# Drosophila melanogaster Dmel\CG8060 (BTB domain-containing protein) [A1ZAE2]

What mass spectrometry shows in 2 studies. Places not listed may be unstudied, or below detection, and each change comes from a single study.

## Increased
* RpS3 heterozygous mutant vs wild type — wing imaginal discs of third-instar larvae of Drosophila melanogaster — 1.6× (n=3)

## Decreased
* additional heterozygous Xrp1 M2-73 mutation vs RpS3 heterozygous mutant alone — wing imaginal discs of third-instar larvae of Drosophila melanogaster — 1.6× (n=3)

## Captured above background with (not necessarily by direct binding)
* UV crosslinked vs non-crosslinked — oligo-dT polyA+ RNA pull-downs from Drosophila S2 cells — quantified only in UV (n=3)
* formaldehyde crosslinked vs non-crosslinked — oligo-dT polyA+ RNA pull-downs from Drosophila S2 cells — quantified only in FA (n=3)